== S100a1, Protein S100-A1, Mus musculus ==

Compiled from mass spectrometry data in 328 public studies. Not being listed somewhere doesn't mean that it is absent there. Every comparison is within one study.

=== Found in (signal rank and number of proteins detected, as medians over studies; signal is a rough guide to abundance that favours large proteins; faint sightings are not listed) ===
• pancreatic cancer cells	rank 110 of 7100 (1 study)
• astrocytes	rank 270 of 6200 (1 study)
• heart infarct border zone	rank 190 of 2900 (1 study)
• right atrium	rank 380 of 5500 (1 study)
• left atrium	rank 410 of 5500 (1 study)
• left ventricle	rank 390 of 4800 (5 studies, 190 to 2700)
• cardiomyocytes	rank 350 of 3400 (4 studies, 240 to 2300)
• right ventricle	rank 410 of 4800 (4 studies, 200 to 2400)
• cochlea	rank 220 of 1300 (1 study)
• heart	rank 400 of 3400 (35 studies, middle half 250 to 720)
• rectus femoris muscle	rank 360 of 2700 (1 study)
• soleus muscle	rank 550 of 4200 (5 studies, 340 to 2400)
• iKras PDAC cells	rank 760 of 5100 (1 study)
• forebrain	rank 980 of 7600 (1 study)
• heart left ventricle	rank 540 of 2200 (7 studies, 340 to 3300)
• hippocampal slice culture	rank 500 of 1800 (1 study)
• trachea	rank 430 of 1300 (1 study)
• circle of Willis	rank 800 of 4000 (1 study)
• brown adipose tissue	rank 910 of 4600 (9 studies, middle half 610 to 1300)
• hypothalamus	rank 1000 of 6000 (7 studies, 270 to 2400)
• Hoxb8-derived macrophages	rank 970 of 5100 (2 studies, 75 to 1900)
• lung fibroblasts	rank 1100 of 7100 (1 study)
• spinal cord	rank 810 of 3500 (3 studies, 750 to 1500)
• macrophages	rank 1000 of 5500 (2 studies, 400 to 1700)
• diaphragm	rank 1200 of 6100 (1 study)
• hepatocytes	rank 810 of 2900 (2 studies, 550 to 1100)
• kidney cortex	rank 630 of 1700 (1 study)
• motor cortex	rank 800 of 2100 (1 study)
• thalamus	rank 1700 of 8800 (1 study)
• cerebral cortex	rank 1400 of 5400 (10 studies, middle half 990 to 2200)
• NCU10K cells	rank 1200 of 3600 (1 study)
• skeletal muscle fibers	rank 880 of 1800 (1 study)
• muscle	rank 1200 of 3500 (1 study)
• cortex	rank 1600 of 5400 (2 studies, 700 to 2400)
• bone marrow-derived macrophages (Mus musculus with Mycobacterium avium)	rank 1000 of 2100 (1 study)
• skeletal muscle	rank 1200 of 3300 (9 studies, middle half 1200 to 1600)
• lung	rank 1700 of 6300 (11 studies, middle half 1400 to 3000)
• suprachiasmatic nucleus	rank 860 of 1500 (1 study)
• C2C12 myoblasts	rank 920 of 1700 (1 study)
• peritoneal macrophages	rank 1800 of 6800 (1 study)
• striatum	rank 1600 of 5100 (7 studies, 590 to 3800)
• Hepa 1-6 cells	rank 1800 of 6100 (2 studies, 220 to 3300)
• KPK cells	rank 1400 of 3700 (1 study)
• saliva	rank 1100 of 2200 (1 study)
• cortical cultures	rank 1500 of 4200 (1 study)
• distal colon	rank 1800 of 6000 (1 study)
• brain	rank 1700 of 5200 (32 studies, middle half 1300 to 2400)
• gastrocnemius muscle	rank 1700 of 4700 (2 studies, 1400 to 2000)
• kidney	rank 1800 of 5100 (19 studies, middle half 1500 to 2800)
• submandibular gland	rank 1500 of 3900 (1 study)
• urine	rank 1100 of 2000 (1 study)
• ventral tegmental area	rank 1400 of 3200 (1 study)
• cortical GFP-negative cells	rank 1600 of 3900 (2 studies, 930 to 2200)
• epididymal white adipose tissue	rank 1900 of 5500 (4 studies, 1200 to 4100)
• lung tumor	rank 1900 of 5500 (1 study)
• hematopoietic progenitor cells	rank 2100 of 6600 (1 study)
• triceps brachii muscle	rank 1200 of 2000 (1 study)
• gonadal white adipocytes	rank 2400 of 7600 (1 study)
• quadriceps muscle	rank 1500 of 3100 (3 studies, 1200 to 2200)
• proximal colon	rank 2200 of 5900 (1 study)
• brain endothelial cells	rank 2100 of 5500 (3 studies, 1300 to 2800)
• microglia	rank 2300 of 6300 (3 studies, 950 to 3300)
• hippocampus	rank 1900 of 4400 (23 studies, middle half 940 to 2300)
• fibroblasts	rank 2000 of 4800 (1 study)
• corpus callosum	rank 2100 of 5100 (2 studies, 730 to 3400)
• cerebellum	rank 1500 of 2800 (5 studies, 530 to 2200)
• liver	rank 2100 of 5300 (47 studies, middle half 1500 to 2700)
• muscle-tendon junction	rank 1700 of 3400 (1 study)
• BV-2 cells	rank 1500 of 2500 (3 studies, 360 to 1800)
• cortical cultures (Mus musculus with Human alphaherpesvirus 1)	rank 1900 of 4100 (1 study)
• cerebrospinal fluid	rank 1500 of 2500 (2 studies, 1200 to 1900)
• sciatic nerve	rank 2500 of 6400 (5 studies, 1900 to 4400)
• dorsal root ganglion	rank 2800 of 7900 (3 studies, 1900 to 3000)
• intestine	rank 2900 of 7800 (2 studies, 750 to 5000)
• glomerulus	rank 2100 of 4200 (3 studies, 1900 to 3600)
• AML cells	rank 2500 of 5600 (1 study)
• prefrontal cortex	rank 2700 of 6300 (2 studies, 2100 to 3200)
• colon	rank 3100 of 8200 (4 studies, 2400 to 3300)
• Ba/F3 cells	rank 2500 of 5300 (2 studies, 1900 to 3200)
• back skin	rank 2100 of 3600 (1 study)
• preosteoclasts	rank 2700 of 5600 (1 study)
• midbrain	rank 2600 of 5100 (1 study)
• hippocampal CA pyramidal cell layer	rank 2300 of 3800 (1 study)
• tendon	rank 2200 of 3600 (1 study)
• N9 microglia	rank 3000 of 6300 (1 study)
• hepatoma cells	rank 3600 of 8600 (1 study)
• sublingual gland	rank 2400 of 3900 (1 study)
• glomeruli	rank 3900 of 9700 (1 study)
• alveolar macrophages	rank 2500 of 4000 (1 study)
• dentate gyrus granule cell layer	rank 2500 of 3700 (1 study)
• aorta	rank 2500 of 3600 (3 studies, 630 to 2900)
• C2C12 myotubes	rank 2900 of 4700 (2 studies, 1200 to 4500)
• skin fibroblasts	rank 3100 of 5400 (1 study)
• CD4+ T cells	rank 3300 of 5900 (2 studies, 3000 to 3600)
• retina	rank 3000 of 4500 (3 studies, 2900 to 4000)
• cardiac outflow tract	rank 3700 of 6200 (1 study)
• colon epithelial cells	rank 4000 of 7300 (2 studies, 4000 to 4100)
• bone marrow-derived macrophages	rank 3900 of 6300 (5 studies, 1100 to 4000)
• cortical astrocytes	rank 4100 of 6500 (1 study)
• stomach	rank 4500 of 8000 (2 studies, 3900 to 5200)
• visceral adipose tissue	rank 4800 of 8700 (1 study)
• IMG microglial cells	rank 4700 of 8100 (1 study)
• pancreatic islets	rank 4400 of 7000 (2 studies, 3400 to 5400)
• subcutaneous adipose tissue	rank 5000 of 8700 (1 study)
• mast cells	rank 4400 of 6600 (1 study)
• paw skin	rank 4600 of 6900 (2 studies, 4100 to 5000)
• testis	rank 5200 of 8400 (1 study)
• kidney glomerulus	rank 5700 of 8800 (1 study)

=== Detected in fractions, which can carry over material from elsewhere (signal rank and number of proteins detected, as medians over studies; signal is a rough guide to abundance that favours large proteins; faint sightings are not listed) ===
• cerebral cortex, cytosol	rank 520 of 8200 (1 study)
• inferior colliculus, synaptosome-enriched P2 fraction	rank 520 of 4700 (1 study)
• heart, membranes	rank 480 of 3800 (2 studies, 150 to 820)
• hippocampus, cytosol	rank 710 of 7800 (1 study)
• cerebral cortex, synaptosomes	rank 940 of 8100 (1 study)
• hippocampus, synaptosomes	rank 1100 of 8100 (1 study)
• brain, synaptic vesicles	rank 780 of 3100 (1 study)
• gonadal white adipocytes, culture medium	rank 1200 of 6900 (1 study)
• brain microvessels, microvascular fragments	rank 1400 of 9100 (1 study)
• astrocytes, culture medium	rank 870 of 3400 (1 study)
• brain, synaptoneurosomes	rank 1100 of 4300 (1 study)

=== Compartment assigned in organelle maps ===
• cytoplasm	liver

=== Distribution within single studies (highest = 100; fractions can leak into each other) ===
• right ventricle 100, left ventricle 60, right atrium 33, left atrium 29
• BV-2 cells 100
• dorsal spinal cord 100, sciatic nerve 50, dorsal root ganglion 35, paw skin 23

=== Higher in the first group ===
• trametinib plus nintedanib (3 days) vs untreated — secreted proteins in concentrated culture supernatant of mouse 9091 pancreatic cancer cells — 2.9-fold (n=3)
• trametinib plus nintedanib (7 days) vs untreated — secreted proteins in concentrated culture supernatant of mouse 9091 pancreatic cancer cells — 3.8-fold (n=3)
• voluntary wheel running vs sedentary, female mice at ZT4 — biceps femoris muscle of young mice — 1.6-fold (n=3)
• 4 weeks vs 1 week of age — brain of C57BL/6J mice — 3.3-fold (n=9)
• D-alpha-hydroxybutyrate vs control — activated CD8+ T cells isolated from spleen and lymph nodes of mice — quantified only in DAHB (n=3)
• Ctu1 knockout vs control, both with 50 nM rapamycin — mouse EPP2 pancreatic cancer cells with doxycycline-induced Cas9 — 1.6-fold (n=5)
• 50 nM rapamycin (40 h) vs DMSO in Ctu1 knockout cells — mouse EPP2 pancreatic cancer cells with doxycycline-induced Cas9 — 1.6-fold (n=5)
• 50 nM rapamycin (40 h) vs DMSO in Elp3 knockout cells — mouse EPP2 pancreatic cancer cells with doxycycline-induced Cas9 — 1.7-fold (n=5)
• voluntary wheel running vs sedentary, male mice at ZT4 — gastrocnemius muscle of young mice — 1.7-fold (n=3)
• medium from Atg7 knockout adipocytes vs medium from wild type adipocytes, both on high-fat diet — medium conditioned for 24 h by gonadal white adipose tissue adipocytes from high-fat-diet-fed mice — 2.2-fold (n=4)
• AAV wild-type Rbm20 vs PBS, in wild-type mice — hearts of mice — 1.3-fold (n=4)
• cardiomyocyte Rhot1/2 knockout vs control, at 4 weeks of age — left ventricular heart tissue of mice with cardiomyocyte-selective Rhot1/2 deletion or controls — 1.6-fold (n=6)
• Tg-SwDI vs wild type, both placebo treated — hippocampus of female mice — 1.5-fold (n=4)
• Kdm5b knockout pool vs wild type — immortalized adult-derived mouse microglial (IMG) cells — 1.5-fold (n=3)
• 4 weeks vs 1 week of age — kidney of C57BL/6J mice — 2.5-fold (n=10)
• NPLC0393 vs no NPLC0393, both with CCl4 — liver of male C57BL/6 mice — 1.5-fold (n=3)
• 4 weeks vs 1 week of age — liver of C57BL/6J mice — 2.9-fold (n=10)
• old (19-21 months) vs young adult (3-4 months) — liver of mice — 1.7-fold (n=5)
• 32 °C vs 37 °C, both in 350 mOsm/l medium — quiescent primary lung fibroblasts from mice, grown to confluence in culture — 2.1-fold (n=2)
• GCN2iB vs DMSO, in low arginine medium — mouse MBEC4 brain microvascular endothelial cells — 2-fold (n=3)
• rd10 (vehicle-treated) vs normal C57BL/6J — neural retina of mice at postnatal day 18 — 1.7-fold (n=4)
• beta-cell Vps41 knockout vs floxed control — pancreatic islets of female mice — quantified only in Knockout (n=3)
• anti-IL-17RA antibody vs vehicle gel, both with imiquimod — back skin of adult mice — 1.7-fold (n=6)
• cold (5 °C) vs thermoneutral (30 °C), 3 weeks — subcutaneous white adipose tissue of male C57BL/6J mice — 2.2-fold (n=5)

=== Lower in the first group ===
• Lactobacillus reuteri lysate vs untreated, day 8 of differentiation — 3T3-L1 adipocytes differentiated in culture — 2.4-fold (n=4)
• GATA-2 -77 enhancer mutant vs wild type — FACS-sorted blood progenitor cells from mice — 3.5-fold (n=3)
• neonatal vs normal-hearing adult — cochleae of male BALB/c mice vs cochleae of adult male BALB/c mice — 11-fold (n=3)
• wild-type C. rodentium-attached cells (6 dpi) vs uninfected — EpCAM+ colonic epithelial cells sorted from distal colon of C57BL/6 mice — 3.5-fold (n=3)
• CRM12 C. rodentium-attached cells (6 dpi) vs uninfected — EpCAM+ colonic epithelial cells sorted from distal colon of C57BL/6 mice — 3.1-fold (n=3)
• C. rodentium-attached vs non-attached cells, CRM12 infection at 6 dpi — EpCAM+ colonic epithelial cells sorted from distal colon of C57BL/6 mice — 1.8-fold (n=3)
• 24 h of epiblast-like cell induction vs untreated — mouse embryonic stem cells (E14TG2a) differentiated towards epiblast-like cells — 4.5-fold (n=4)
• RDEB vs wild type, 3-4 weeks old — forepaws of mice — quantified only in WT 4 wk (n=3)
• Sindbis-eGFP vector (72 h) vs PBS injection — organotypic hippocampal slice cultures from C57BL/6 mouse pups — 1.6-fold (n=6)
• Pam3CSK4 priming then transfected Kdo2-lipid A vs untreated — immortalized bone-marrow-derived macrophages from mice — quantified only in Untreated (n=3)
• Pam3CSK4 priming then transfected lipid IVa vs untreated — immortalized bone-marrow-derived macrophages from mice — quantified only in Untreated (n=3)
• LPS (6 h) vs untreated — immortalized mouse macrophages (wild type) — 3.8-fold (n=3)
• LPS (24 h) vs untreated — immortalized mouse macrophages (wild type) — 2.5-fold (n=3)
• LPS (6 h) vs untreated, in MARCKS knockout cells — immortalized mouse macrophages with CRISPR MARCKS knockout — 3.3-fold (n=3)
• LPS (24 h) vs untreated, in MARCKS knockout cells — immortalized mouse macrophages with CRISPR MARCKS knockout — 3.4-fold (n=3)
• wild-type Citrobacter rodentium infection vs uninfected — intestinal epithelial cells isolated from the colon of mice — 1.5-fold (n=2)
• Slc33a1 knockout with empty vector vs Slc33a1 cDNA add-back — Slc33a1 knockout KPK mouse lung cancer cells — 1.3-fold (n=3)
• CCl4 vs olive oil control — liver of male C57BL/6 mice — 1.4-fold (n=3)
• low arginine vs normal arginine medium, both with DMSO — mouse MBEC4 brain microvascular endothelial cells — 1.5-fold (n=3)
• cycloheximide vs control — mouse NIH/3T3 fibroblasts — 3.2-fold (n=4)
• 24 h 2D culture of primary hepatocytes vs whole liver — primary hepatocytes isolated from liver of adult male C57BL/6NTac mice and 2D-cultured vs liver of adult male C57BL/6NTac mice — 4.1-fold (n=8)
• imiquimod with vehicle gel vs vehicle gel only — back skin of adult mice — 2-fold (n=6)

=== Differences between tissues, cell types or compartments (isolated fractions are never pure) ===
• pericentric heterochromatin vs whole nuclei, brain — Mus musculus brain — 43-fold lower (n=3)
• dorsal spinal cord vs dorsal root ganglia — Mus musculus — 2.9-fold higher (n=6)
• left atrium vs left ventricle — heart tissue of mice — 2.1-fold lower (n=3)
• lobule layer 8 vs lobule layer 1 — hepatocytes sorted by CD73 and E-cadherin from mouse liver — 4-fold higher (n=5)
• pericentric heterochromatin vs whole nuclei, liver — Mus musculus liver — 42-fold lower (n=3)
• liver vs brain — Mus musculus — 1.6-fold lower (n=2)
• right atrium vs right ventricle — heart tissue of mice — 3.1-fold lower (n=3)